Title: PF3D7_0208500 Acyl carrier protein, Plasmodium falciparum

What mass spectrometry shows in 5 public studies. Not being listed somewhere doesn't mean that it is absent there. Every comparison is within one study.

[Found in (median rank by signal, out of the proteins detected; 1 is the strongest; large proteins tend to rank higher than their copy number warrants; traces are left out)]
- cultured cells (Plasmodium falciparum with Homo sapiens)  #500 of 2600 (1 study)
- asexual blood stage (Plasmodium falciparum with Homo sapiens)  #910 of 5900 (1 study)
- stage V gametocytes  #970 of 2300 (1 study)
- cultured cells  #1800 of 3800 (2 studies, 1100 to 2500)
- gametocytes  #2400 of 4300 (1 study)